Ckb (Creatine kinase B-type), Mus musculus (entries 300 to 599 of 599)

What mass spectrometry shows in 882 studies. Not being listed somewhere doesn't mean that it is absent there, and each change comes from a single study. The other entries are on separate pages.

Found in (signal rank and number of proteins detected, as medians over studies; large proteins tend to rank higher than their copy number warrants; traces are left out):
GT1-7 cells | #2100 of 3700 (1 study)
liver endothelial cells | #2200 of 4100 (1 study)
activated splenocytes | #2500 of 5000 (1 study)
KPK cells | #2200 of 3700 (1 study)
natural killer cells | #2400 of 4600 (2 studies)
pre-B cells | #2000 of 3100 (1 study)
bone marrow monocytes | #2400 of 4100 (1 study)
blood myeloid cells | #3000 of 6000 (1 study)
Neuro-2a cells | #3500 of 7200 (2 studies, 2100 to 4900)
pancreatic cancer organoids | #3100 of 5100 (1 study)
kidney tubules | #3600 of 6600 (1 study)
colon epithelium (Mus musculus with Citrobacter rodentium) | #3500 of 6300 (1 study)
hepatocytes | #3800 of 5900 (2 studies, 2400 to 5300)
spermatocytes | #4500 of 7000 (1 study)
bone marrow inflammatory monocytes | #4500 of 6700 (1 study)

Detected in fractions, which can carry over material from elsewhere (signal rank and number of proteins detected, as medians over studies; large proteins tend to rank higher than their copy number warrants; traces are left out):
cortical cultures, culture medium (Mus musculus with Human alphaherpesvirus 1) | #3 of 2600 (1 study)
astrocytes, culture medium | #4 of 3400 (1 study)
brain, synaptic vesicles | #5 of 3100 (1 study)
cerebral cortex, cytosol | #9 of 8200 (1 study)
cortical cultures, culture medium | #5 of 2500 (1 study)
hippocampus, cytosol | #11 of 7800 (1 study)
hippocampus, soluble fraction | #6 of 1500 (1 study)
brain and spinal cord, myelin | #11 of 4400 (1 study)
cerebellar neurons, axons | #6 of 1100 (1 study)
brain microvessels, microvascular fragments | #25 of 9100 (1 study)
brain, mitochondria | #13 of 2400 (3 studies, 11 to 82)
cortical neuron soma, soma | #23 of 5800 (1 study)
cerebral cortex, synaptoneurosomes | #26 of 5500 (2 studies)
synaptosomes | #17 of 2300 (2 studies, 14 to 20)
brain, synaptoneurosomes | #25 of 4300 (1 study)
cortical neuron neurites, neurites | #27 of 4500 (1 study)
retina outer nuclear layer, outer nuclear layer | #23 of 3200 (1 study)
hippocampus, P2 membrane fraction | #22 of 2900 (1 study)
cortical neurons, membranes | #19 of 1900 (1 study)
brain, ribosomes | #8 of 340 (1 study)
brain, amyloid plaques | #11 of 610 (1 study)
striatum, crude synaptosomes | #13 of 830 (1 study)
retina photoreceptor segments, photoreceptor segments | #26 of 3000 (1 study)
hippocampus, synaptosomes | #30 of 3900 (6 studies, 14 to 100)
brain, membranes | #36 of 3700 (4 studies, 6 to 110)
cerebral cortex, synaptosomes | #48 of 6400 (2 studies, 15 to 80)
cerebellum, synaptic membranes | #35 of 3000 (1 study)
brain, extracellular vesicles | #23 of 1300 (5 studies, 9 to 130)
frontal cortex, synaptosomes | #36 of 3000 (1 study)
spinal cord, insoluble fraction | #43 of 3800 (1 study)
inferior colliculus, synaptosome-enriched P2 fraction | #50 of 4700 (1 study)
retina, membranes | #38 of 2600 (2 studies, 22 to 54)
brain, synaptosomes | #32 of 1800 (1 study)
cortical neurons, axons | #26 of 1100 (1 study)
striatum, synaptosomes | #54 of 4300 (2 studies, 44 to 63)
bone marrow-derived macrophages, culture medium | #29 of 1200 (1 study)
hippocampus, FACS-sorted mossy fiber synaptosomes | #45 of 2400 (1 study)
spleen macrophages, culture medium | #18 of 280 (1 study)
striatum synaptosomes, synaptosomes | #57 of 2500 (1 study)
striatum, extracellular vesicles | #40 of 790 (1 study)
embryonic stem cells, cytosol | #85 of 3300 (1 study)
gonadal white adipocytes, culture medium | #140 of 6900 (1 study)
small intestine, extracellular vesicles | #52 of 900 (1 study)
hippocampus, synaptic membranes | #97 of 2900 (1 study)
brain, peptide fraction (molecular weight cut-off filtrate) | #48 of 630 (1 study)
striatum, synaptic membranes | #100 of 2700 (2 studies, 90 to 120)
embryonic fibroblasts, cytoplasm | #92 of 2000 (1 study)
striatum, synaptic mitochondria | #66 of 1000 (1 study)
forebrain, integral membranes | #93 of 1900 (1 study)
prefrontal cortex, synaptic membranes | #120 of 3100 (1 study)
brain, nucleus | #120 of 3100 (1 study)
MIN6 cells, culture medium | #78 of 1100 (1 study)
cancer-associated fibroblasts, culture medium | #150 of 3400 (1 study)
early differentiated embryonic stem cells, chromatin | #180 of 4200 (1 study)
Tm1 cells, culture medium | #98 of 940 (1 study)
dental epithelium, cytoplasm | #94 of 790 (1 study)
brain, pericentric heterochromatin | #180 of 2800 (1 study)
primary neurons, culture medium | #77 of 450 (2 studies, 24 to 130)
brain, mitochondrial-derived vesicles | #66 of 330 (1 study)
primary myoblasts, cytoplasm | #230 of 3800 (1 study)
cerebral cortex, synaptic fraction | #150 of 1700 (1 study)
lung, nuclear extract | #340 of 7400 (1 study)
sciatic nerve, myelin | #130 of 1000 (1 study)
dental epithelium, nucleus | #180 of 2000 (1 study)
bone marrow, cytoplasm | #360 of 7300 (1 study)
brain, myelin | #110 of 640 (5 studies, 37 to 240)
urinary bladder, integral membranes | #200 of 1800 (1 study)
RAW264.7 cells, culture medium | #120 of 680 (1 study)
C2C12 myotubes, culture medium | #170 of 1200 (1 study)
fibroblasts, culture medium | #220 of 1900 (2 studies, 60 to 380)
brain, RNA-bound proteins (XRNAX) | #140 of 670 (1 study)
lung, soluble fraction | #250 of 1900 (1 study)
skeletal muscle, cytosol | #230 of 1500 (1 study)
tail tendon, soluble fraction | #310 of 2600 (1 study)
heart, mitochondria | #330 of 3000 (1 study)
embryonic stem cells, nucleus | #470 of 5400 (2 studies, 45 to 900)
skeletal muscle, soluble fraction | #360 of 3100 (1 study)
iKras PDAC cells, OOPS organic phase | #340 of 2600 (1 study)
pluripotent stem cells, chromatin | #560 of 5600 (1 study)
lung, insoluble fraction | #330 of 2000 (1 study)
heart, membranes | #530 of 4900 (1 study)
bone marrow-derived macrophages, extracellular vesicles | #220 of 830 (1 study)
tail tendon, high salt/SDS extract | #260 of 1100 (1 study)
Melan-a cells, culture medium | #230 of 850 (1 study)
bone marrow neutrophils, neutrophil extracellular traps | #560 of 4600 (1 study)
embryonic fibroblasts, membranes | #500 of 3700 (1 study)
C2C12 cells, cytoplasm | #740 of 6900 (1 study)
TKE2 cells, extracellular vesicles | #310 of 1200 (1 study)
stem cells, chromatin | #590 of 4300 (1 study)
cerebral cortex, synaptic membranes | #300 of 1100 (1 study)
B16-F10 cells, protein aggregates | #370 of 1400 (1 study)
intestinal organoids, mitochondria | #520 of 2700 (1 study)
hippocampus, autophagic vesicles | #460 of 1800 (1 study)
Engelbreth-Holm-Swarm sarcoma, extracellular matrix | #450 of 1600 (1 study)
embryonic stem cells, chromatin | #660 of 3500 (5 studies, 450 to 1200)
bone marrow neutrophils, neutrophil extracellular traps (Mus musculus with SFTS virus) | #740 of 4200 (1 study)
epiblast stem cells, chromatin | #730 of 4000 (1 study)
gastrocnemius muscle, soluble fraction | #760 of 4300 (1 study)
skeletal muscle, insoluble fraction | #500 of 1800 (1 study)
neocortex, 80S ribosomes | #570 of 2200 (1 study)
small intestinal epithelial cells, cytosol | #960 of 4900 (1 study)
embryonic stem cells, nuclear extract | #730 of 2700 (1 study)
iKras PDAC cells, RNA-bound proteins (OOPS interface) | #740 of 2600 (1 study)
pancreas, soluble fraction | #950 of 4000 (1 study)
bone marrow, membranes | #1400 of 8500 (1 study)
kidney, nuclear extract | #1400 of 7200 (1 study)
liver, cytoplasm | #1400 of 6600 (1 study)
liver, nuclear extract | #1700 of 6500 (1 study)
heart left ventricle, soluble fraction | #1600 of 5500 (1 study)

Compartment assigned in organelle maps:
cytosol | E14TG2a cells, RAW264.7 cells

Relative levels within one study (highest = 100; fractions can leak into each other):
cerebellum 100, telencephalon 77, lung 33, heart 32, down to spleen 21
brain 100, liver 7, kidney 6
intestinal smooth muscle 100, intestinal crypt (Paneth cell-enriched) 21, intestinal villus 19
spleen 100, lung 62, thymus 55
4-cell embryo 100, late 2-cell embryo 93, morula 91, MII oocytes 83, down to blastocyst 44
tendon 100, muscle-tendon junction 28, skeletal muscle 25
microglia 100, cultured microglia 59, BV-2 cells 2
cerebellum 100, hippocampus 48, cerebral cortex 46
brain 100, liver 8, kidney 8
brain 100, large intestine 48, stomach 48, small intestine 14, down to liver 1
dorsal spinal cord 100, sciatic nerve 68, dorsal root ganglion 33, paw skin 8
fractions of neural stem cells: cytosol 100, whole 50, nucleus 8
rod photoreceptors 100, cone photoreceptors 88, retina 42
fractions of 4T1 cells: motile vesicles 100, small extracellular vesicles 40, blebbisomes 39, 2800 g pellet 17, down to large extracellular vesicles 11

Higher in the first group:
trametinib plus nintedanib (3 days) vs untreated — secreted proteins in concentrated culture supernatant of mouse 9091 pancreatic cancer cells — 12x (n=3)
trametinib plus nintedanib (7 days) vs untreated — secreted proteins in concentrated culture supernatant of mouse 9091 pancreatic cancer cells — 21x (n=3)
TLR9 ligand added vs none, in wild-type B cells stimulated with anti-IgM and anti-CD40 — splenic CD23+ B cells from mice, purified and stimulated in vitro — 2.9x (n=4)
TLR9 ligand added vs none, in Rock1 knockout B cells stimulated with anti-IgM and anti-CD40 — splenic CD23+ B cells from mice, purified and stimulated in vitro — 2.7x (n=4)
anti-IgM + anti-CD40 + IL-4 (40 h) vs naive — B cells purified from lymph nodes of adult C57BL/6 mice — quantified only in IgM + CD40 + IL-4 (n=3)
anti-IgM + IL-4 (40 h) vs naive — B cells purified from lymph nodes of adult C57BL/6 mice — quantified only in IgM + IL-4 (n=3)
FOXO inhibitor vs none, both under mTOR inhibitor for 5 days — single pre-implantation mouse embryos — 2.3x (n=4)
Compound 27 Elovl1 inhibitor (5 days) vs vehicle — cytoplasmic fraction of bone marrow cells from INR leukemic mice co-cultured with bone marrow endothelial cells — 7.1x (n=3)
Compound 27 Elovl1 inhibitor (7 days) vs vehicle — membrane fraction of bone marrow cells from INR leukemic mice co-cultured with bone marrow endothelial cells — 3.1x (n=3)
amyloid plaques of APPPS1-21 mice vs regions of non-transgenic littermates — laser-microdissected brain tissue regions of mice — 1.8x (n=6)
4 weeks vs 1 week of age — brain of C57BL/6J mice — 3.1x (n=9)
cold (6 °C) for 7 days vs thermoneutrality (30 °C) — crude mitochondrial fraction from brown adipose tissue of adult mice — quantified only in cold 7 d (n=3)
Cct8 knockout vs wild type, resting — naive CD4 T cells sorted from lymph nodes of mice — 2.3x (n=3)
Cct8 knockout vs wild type, activated 24 h — naive CD4 T cells sorted from lymph nodes of mice — 4.9x (n=3)
FOXK1 overexpression vs empty vector, both activated with CD3/CD28 for 48 h — primary CD4+ T cells from mice transduced with a Foxk1 vector vs primary CD4+ T cells from mice transduced with an empty vector — 1.7x (n=4)
Dot1l knockout vs wild type — mouse CD8 T cells activated and expanded in culture for 8 days — 2.8x (n=4)
SGC-0946 vs DMSO — mouse CD8 T cells activated and expanded in culture for 8 days — 2.1x (n=4)
D-alpha-hydroxybutyrate vs control — activated CD8+ T cells isolated from spleen and lymph nodes of mice — 7.4x (n=3)
DSS-induced colitis vs healthy control — colon of adult C57BL/6 mice — 1.5x (n=2)
C. rodentium-attached vs non-attached cells, wild-type infection at 6 dpi — EpCAM+ colonic epithelial cells sorted from distal colon of C57BL/6 mice — 4.2x (n=3)
C. rodentium-attached vs non-attached cells, CRM12 infection at 6 dpi — EpCAM+ colonic epithelial cells sorted from distal colon of C57BL/6 mice — 4.2x (n=3)
day 3 vs day 0 of reprogramming, wild-type — mouse embryonic fibroblasts and early iPSC colonies during reprogramming with Yamanaka factors — 1.6x (n=3)
2i + LIF medium vs serum + LIF medium — chromatin purified by SPACE from 46C mouse embryonic stem cells — 6.1x (n=2)
2i + LIF medium vs serum + LIF medium — 46C mouse embryonic stem cells — 2.2x (n=2)
8 weeks high-fat diet vs 8 weeks regular chow — epididymal visceral white adipose tissue of mice — 6.7x (n=5)
4 weeks high-fat diet then 4 weeks chow vs 8 weeks regular chow — epididymal visceral white adipose tissue of mice — 6.3x (n=5)
Ctu1 knockout vs control, both with 50 nM rapamycin — mouse EPP2 pancreatic cancer cells with doxycycline-induced Cas9 — 2.4x (n=5)
Elp3 knockout vs control, both with 50 nM rapamycin — mouse EPP2 pancreatic cancer cells with doxycycline-induced Cas9 — 2x (n=5)
50 nM rapamycin (40 h) vs DMSO in Ctu1 knockout cells — mouse EPP2 pancreatic cancer cells with doxycycline-induced Cas9 — 1.5x (n=5)
medium from Atg7 knockout adipocytes vs medium from wild type adipocytes, both on high-fat diet — medium conditioned for 24 h by gonadal white adipose tissue adipocytes from high-fat-diet-fed mice — 1.7x (n=4)
AAV wild-type Rbm20 vs PBS, in wild-type mice — hearts of mice — 1.4x (n=4)
cardiomyocyte Rhot1/2 knockout vs control, at 4 weeks of age — left ventricular heart tissue of mice with cardiomyocyte-selective Rhot1/2 deletion or controls — 1.4x (n=6)
TGFB1 vs untreated, in wild-type hepatocytes — conditioned medium (secretome) of cultured wild-type mouse hepatocytes — 3.9x (n=4)
differentiated enterocyte-like state (Wnt inhibition with IWP-2) vs crypt-like state (Wnt stimulation with CHIR99021) — culture medium of mini-gut organoids grown from mouse Lgr5+ intestinal stem cells — 1.7x (n=2)
Foxn1 overexpression vs GFP control, both in normoxia — cultured mouse keratinocytes co-cultured with dermal fibroblasts — 1.5x
Foxn1 overexpression vs GFP control, both in hypoxia — cultured mouse keratinocytes co-cultured with dermal fibroblasts — 1.6x
unilateral ureteral obstruction vs sham operation — kidney of adult mice — 150x (n=5)
Pkd1nl/nl vs wild type — extracted fraction of kidneys from mice — 3.4x (n=4)
liver-specific Uox knockout vs control — kidney of mice with hepatocyte-specific Uox deletion and control mice — 2.4x (n=6)
Slc6a6 (TauT) knockout vs wild type — Lin-negative leukemia stem cells sorted from spleens of leukemic mice — 4.3x (n=5)
SEKI melanoma xenograft cachexia vs tumour-free controls, females — liver of BALB/c nude mice — 1.7x (n=2)
SEKI melanoma xenograft cachexia vs tumour-free controls, males — liver of BALB/c nude mice — 1.6x (n=2)
CDAHFD vs regular chow — liver of mice — 1.6x (n=6)
CCl4 vs olive oil control — liver of male C57BL/6 mice — 2.6x (n=3)
hepatocyte Tsc1 knockout vs wild type — livers of adult female mice after 24 h fasting — 1.3x (n=4)
hepatocyte Tsc1 knockout with RagA GTP vs wild type — livers of adult female mice after 24 h fasting — 1.7x (n=4)
advanced NASH (fibrotic) vs normal — liver of mice — 2.1x (n=8)
high-fat diet vs regular chow diet, 6 months — liver of Ldlr-deficient mice — 2.6x (n=6)
hepatocyte-specific Atg7 knockout vs control — cytoplasmic fraction of livers from 3-month-old C57BL/6 mice — 3.8x
hepatocyte Atg7 knockout with p62 S351A vs control — cytoplasmic fraction of livers from 3-month-old C57BL/6 mice — 3.5x
fast food-mimicking diet vs low-fat diet, both at 22 °C for 16 weeks — liver of adult male mice — 1.6x (n=6)
fast food-mimicking diet vs low-fat diet, both at 22 °C for 24 weeks — liver of adult male mice — 1.9x (n=6)
bleomycin vs saline, in Vcan heterozygous mice — lung tissue of mice — 2x (n=3)
p38a deletion (4-hydroxytamoxifen) vs ethanol vehicle — mouse mammary tumour cells with a conditional p38a (Mapk14) allele, SILAC-labelled cultures — 1.7x (n=7)
IgE and IL-4 vs untreated — cultured primary mouse mast cells — 1.5x (n=4)
IL-4 and IL-33 vs untreated — cultured primary mouse mast cells — 1.6x (n=4)
IgE, IL-4 and IL-33 vs untreated — cultured primary mouse mast cells — 2.1x (n=4)
4-hydroxytamoxifen-induced Wnk1 deletion vs ethanol — Wnk1 fl/- MLL-AF9 mouse leukaemia cells grown in culture — 1.4x (n=4)
postnatal day 5 vs day 2 — oocytes isolated from mouse ovaries — 8.9x (n=6)
beta-cell Vps41 knockout vs floxed control — pancreatic islets of female mice — 4.1x (n=3)
beta-cell Atg7 knockout vs littermate control — islets of Langerhans from young adult mice — 1.7x (n=3)
round spermatids vs late diplotene spermatocytes — sorted male germ cells from mouse testis — 4.4x (n=3)
human aromatase overexpression (AROM+) vs wild type — testis of 11-month-old male mice — 4.8x (n=3)
HDAC1 knockout vs wild type, under classical Th2 polarisation — in vitro polarised CD4+ T cells from spleen and lymph nodes of mice — 2.3x (n=4)
HDAC1 knockout vs wild type, under pathogenic Th2 polarisation — in vitro polarised CD4+ T cells from spleen and lymph nodes of mice — 2.3x (n=3)

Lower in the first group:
angiotensin II infusion vs saline — aorta segments of adult male Apoe-/- mice — 2.1x (n=48)
angiotensin II infusion vs saline — aorta segments of adult male Ldlr-/- mice — 2.4x (n=48)
high-fat diet vs regular chow diet, 6 months — aorta of Ldlr-deficient mice — 1.7x (n=4)
smooth muscle Srf knockout vs Cre-negative control — whole aorta of Srf-floxed mice treated with tamoxifen — 1.6x (n=6)
LmnaG609G/G609G progeria (Mmp13+/+) vs wild type — aortic arch of 10-week-old mice (formalin-fixed, paraffin-embedded) — 2.2x (n=5)
blastocyst vs full-grown oocyte — blastocysts from C57BL/6J female x PWK/PhJ male mice, cultured in vitro from 8-cell embryos vs full-grown oocytes of C57BL/6J female mice — 2.1x (n=2)
mTOR inhibitor (5 days) vs normal E4.5 — single pre-implantation mouse embryos — 2.5x (n=4)
PGN4.9 nanoadjuvant vs no nanoadjuvant, in IL-4-polarised macrophages — bone marrow-derived macrophages from C57BL/6 mice differentiated in culture with M-CSF — 1.8x (n=3)
chronic inflammation vs control, in CD11b-low precursors — Ly6C-high CD11b-low monocytes (homeostatic osteoclast precursors) sorted from bone marrow of mice — 1.7x (n=4)
Igf2 GGCT motif deletion vs wild type — C2C12 mouse myoblast cell lysates — 2x
sorafenib vs DMSO — C2C12 mouse myotubes — 1.6x (n=3)
unstable plaque vs healthy plaque-free artery — carotid artery and aortic vessel segments of ApoE-/- C57BL/6J mice on a high-fat diet after tandem stenosis surgery — 2x (n=8)
CD3/CD28 stimulation for 48 h vs not stimulated, Foxk1 knockout — CD8+ T cells from wild-type mice — 1.7x (n=4)
neonatal vs normal-hearing adult — cochleae of male BALB/c mice vs cochleae of adult male BALB/c mice — 5.3x (n=3)
ZNG1 mutant vs wild type, both with Beng50 — cultured mouse cells with mutant ZNG1 vs cultured mouse cells with wild-type ZNG1 — 2.1x (n=4)
Usp30 knockout vs wild type, both restimulated with anti-CD3 for 4.5 h — in vitro activated cytotoxic T lymphocytes from mouse, maintained in IL-2 — 1.6x (n=4)
Usp30 knockout vs wild type, both restimulated with anti-CD3 for 4.5 h plus cycloheximide — in vitro activated cytotoxic T lymphocytes from mouse, maintained in IL-2 — 2x (n=4)
CYLD-deficient vs wild-type, day 3 of reprogramming — mouse embryonic fibroblasts and early iPSC colonies during reprogramming with Yamanaka factors — 1.8x (n=3)
CYLD-deficient vs wild-type, day 4 of reprogramming — mouse embryonic fibroblasts and early iPSC colonies during reprogramming with Yamanaka factors — 4.7x (n=3)
Clpp knockout vs control, both with non-targeting siRNA — immortalized mouse embryonic fibroblasts — 4.5x (n=3)
Lonp1 siRNA knockdown (48 h) vs non-targeting siRNA — immortalized mouse embryonic fibroblasts — 1.7x (n=3)
Clpp knockout plus Lonp1 knockdown vs control — immortalized mouse embryonic fibroblasts — 6.1x (n=3)
24 h of epiblast-like cell induction vs untreated — mouse embryonic stem cells (E14TG2a) differentiated towards epiblast-like cells — 1.8x (n=4)
48 h of epiblast-like cell induction vs untreated — mouse embryonic stem cells (E14TG2a) differentiated towards epiblast-like cells — 5.8x (n=4)
72 h of epiblast-like cell induction vs untreated — mouse embryonic stem cells (E14TG2a) differentiated towards epiblast-like cells — 12x (n=4)
serum/LIF steady state vs 2iL ground state — mouse E14Tg2a embryonic stem cells — 2.7x (n=3)
epiblast-like stem cells (72 h) vs 2iL ground state — mouse E14Tg2a embryonic stem cells — 7.2x (n=3)
2iL to serum/LIF for 1 day vs 2iL — mouse E14Tg2a embryonic stem cells — 2.1x (n=3)
2iL to serum/LIF for 3 days vs 2iL — mouse E14Tg2a embryonic stem cells — 4.9x (n=3); this study has 3 more such comparisons
XO vs XX wild type — female 1.8 XX mouse embryonic stem cells — 1.5x (n=6)
wild-type LSD1 rescue vs Lsd1 knockout — mouse CCE embryonic stem cells — 1.5x (n=4)
catalytic-mutant LSD1 (A540E/K662A) rescue vs Lsd1 knockout — mouse CCE embryonic stem cells — 1.7x (n=4)
epiblast-like cells (48 h differentiation) vs naive embryonic stem cells, both wild type — epiblast-like cells differentiated for 48 h from mouse J1 embryonic stem cells vs naive mouse J1 embryonic stem cells cultured in 2i/LIF — 6.1x (n=3)
Becn1 knockout vs wild type, E16.5 — sorted Lin-Sca1+c-Kit+ hematopoietic stem and progenitor cells from E16.5 fetal liver of mice — 4.6x (n=3)
48 h vs 0 h — mouse embryonic stem cell-derived gastruloids — 3x (n=3)
72 h vs 0 h — mouse embryonic stem cell-derived gastruloids — 4.3x (n=3)
96 h vs 0 h — mouse embryonic stem cell-derived gastruloids — 4.6x (n=3)
120 h vs 0 h — mouse embryonic stem cell-derived gastruloids — 5.5x (n=3)
hypoxia (10% O2) 48 h vs normoxia — mouse HL-1 cardiomyocyte cells — 1.9x (n=3)
Kras G12D induction (doxycycline 24 h) vs uninduced — RNA-crosslinked protein interface fraction (OOPS) of mouse iKras pancreatic ductal adenocarcinoma cells — 1.6x (n=6)
Kdm5b knockout pool vs wild type, both with LPS for 24 h — immortalized adult-derived mouse microglial (IMG) cells — 2x (n=3)
LPS (24 h) vs untreated — immortalized mouse macrophages (wild type) — 1.9x (n=3)
wild-type Citrobacter rodentium infection vs uninfected — intestinal epithelial cells isolated from the colon of mice — 2.1x (n=2)
NPLC0393 vs no NPLC0393, both with CCl4 — liver of male C57BL/6 mice — 1.6x (n=3)
HPRT1 DsiRNA lipid nanoparticles vs no lipid nanoparticles, LDLR knockout — liver of mice — 2.6x (n=3)
4 weeks vs 1 week of age — liver of C57BL/6J mice — 1.9x (n=10)
tirapazamine-resistant subline (kept in 5 µM tirapazamine) vs parental line — mouse MH22a hepatoma cells — 2.2x (n=3)
APP NL-G-F knock-in vs wild type, 12 months old — CD11b-positive microglia isolated from cerebrum of mice — 2x (n=3)
4F mini-oocytes (day 21) vs in vivo fully grown oocytes — oocyte-like cells (mini-oocytes) induced in culture from mouse embryonic stem cells vs fully grown oocytes collected from ovaries of mice — 3.1x (n=3)
8F mini-oocytes (day 21) vs in vivo fully grown oocytes — oocyte-like cells (mini-oocytes) induced in culture from mouse embryonic stem cells vs fully grown oocytes collected from ovaries of mice — 1.5x (n=3)
monocytic MDSC vs TAM — purified monocytic myeloid-derived suppressor cells differentiated ex vivo from bone marrow of C57BL/6 mice vs ex vivo differentiated bone marrow-derived myeloid cells of C57BL/6 mice cultured in B16F0-MCSF conditioned medium — 8.6x (n=3)
24 h 2D culture of primary hepatocytes vs whole liver — primary hepatocytes isolated from liver of adult male C57BL/6NTac mice and 2D-cultured vs liver of adult male C57BL/6NTac mice — 1.8x (n=8)
repeated LPS stimulation (LPS-tolerant) vs single LPS stimulation — serum-free culture medium (secretome) of mouse RAW264.7 macrophages — 1.6x (n=4)
zygotene vs leptotene spermatocytes — sorted male germ cells from mouse testis — 3.3x (n=3)
activated (CD11a-positive) vs control (CD11a-negative) CD4+ T cells, in wild-type mice — flow-sorted splenic CD4+ T cells from Plasmodium chabaudi-infected mice at day 6 of infection — 3.8x (n=3)
R6/2 vs non-carrier, both with astrocyte-targeted ZFP — striatum of mice — 1.6x (n=3)
smooth muscle-specific LRP1 knockout vs wild type — superior mesenteric artery of 14-week-old mice — 4.3x (n=4)

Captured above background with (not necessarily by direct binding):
light irradiation (50 mA) vs 0 mA — biotin-labeled proteins enriched from mouse cerebellum after in vivo photo-proximity labeling with GRID2 nanobody Nb381-DBF and labeling reagent 2 — 2.2x (n=2)
HDAC1-FLAG pull-down vs control pull-down — anti-FLAG pull-downs from mouse embryonic fibroblasts — 3.2x (n=4)
wild-type Morc3-3xFLAG rescue pull-down vs untagged control pull-down — anti-FLAG pull-downs from crosslinked chromatin of mouse embryonic stem cells — quantified only in Morc3 wt rescue (n=3)
APEX2 labeling vs APEX2-negative control — streptavidin pull-downs from medial forebrain bundle of adult mice with APEX2 expressed in dopaminergic neurons — 2.7x (n=4)
APEX2 labeling vs APEX2-negative control — streptavidin pull-downs from striatum of adult mice with APEX2 expressed in dopaminergic neurons — 6.8x (n=4)
APEX2 labeling vs APEX2-negative control — streptavidin pull-downs from ventral midbrain of adult mice with APEX2 expressed in dopaminergic neurons — 6.7x (n=4)

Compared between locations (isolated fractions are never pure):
MoVes vs small EVs — extracellular vesicles from mouse 4T1 breast cancer cells — 2.9x higher (n=3)
MoVes vs large EVs — extracellular vesicles from mouse 4T1 breast cancer cells — 7.9x higher (n=3)
amyloid plaques vs adjacent tissue, in APPPS1-21 mice — laser-microdissected brain tissue regions of mice — 1.7x higher (n=6)
MDVs vs parental mitochondria, PINK1 wild-type — Mus musculus brain — 3.5x lower (n=3)
MDVs vs parental mitochondria, PINK1 knockout — Mus musculus brain — 3.6x lower (n=3)
brain capillary fraction vs whole brain lysate — Mus musculus — 6.8x lower (n=4)
isolated brain endothelial cells vs full brain tissue — Mus musculus — 4.1x lower (n=4)
cTECs vs mTECs — Mus musculus — 2.7x lower (n=3)
dorsal spinal cord vs dorsal root ganglia — Mus musculus — 3x higher (n=6)
BFP-positive vs reporter-negative cells — FACS-sorted cells from mouse embryonic stem cell-derived gastruloids — 5.1x higher (n=3)
GFP-positive vs reporter-negative cells — FACS-sorted cells from mouse embryonic stem cell-derived gastruloids — 1.6x lower (n=3)
crypt region (Paneth cell-enriched) vs smooth muscle — laser-capture microdissected regions of mouse small intestine — 4.7x lower (n=3)
kidney vs brain — Mus musculus — 17x lower (n=2)
kidney vs brain — Mus musculus — 13x lower (n=2)
kidney vs liver, ZT7 — Mus musculus nuclear extract — 1.5x higher (n=3)
liver vs brain — Mus musculus — 15x lower (n=2)
liver vs brain — Mus musculus — 12x lower (n=2)
lung vs kidney — Mus musculus — quantified only in lung (n=3)
lung vs liver, ZT7 — Mus musculus nuclear extract — 9.6x higher (n=3)
lung vs liver, ZT10 — Mus musculus nuclear extract — 3.4x higher (n=3)
nucleus vs whole cell input — mouse neural stem cells — 6.6x lower (n=4)
nucleus vs cytosol — mouse neural stem cells — 13x lower (n=4)
sorted mast cells vs total peritoneal exudate cells — Mus musculus — 3.1x lower (n=6)
pDC vs cDC1 — Mus musculus — 12x lower (n=4)
pDC vs cDC2 — Mus musculus — 5.6x lower (n=4)
epithelial cell-enriched fraction vs whole jejunum tissue — Mus musculus — 9.9x lower (n=9)
TIS vs parental cell lysate — Mus musculus T-cell blasts — 2.5x lower (n=3)
exosomes vs parental cell lysate — Mus musculus T-cell blasts — 120x lower (n=3)
CD8+ vs CD4+ T-cell blast lysate — Mus musculus T-cell blasts — 8.3x lower (n=3)
tendon vs central muscle — soleus muscle of mice, dissected into parts — 3.8x higher (n=4)
tendon vs muscle-tendon junction — soleus muscle of mice, dissected into parts — 3.2x higher (n=4)
thymus vs spleen — Mus musculus — 2x lower (n=3)

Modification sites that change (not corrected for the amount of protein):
S6 phosphorylation (Q04447): pilocarpine-induced status epilepticus vs mock treatment, both 4 h after, diazepam given to both — hippocampus of adult male C57BL/6N mice — 1.3x higher (n=4)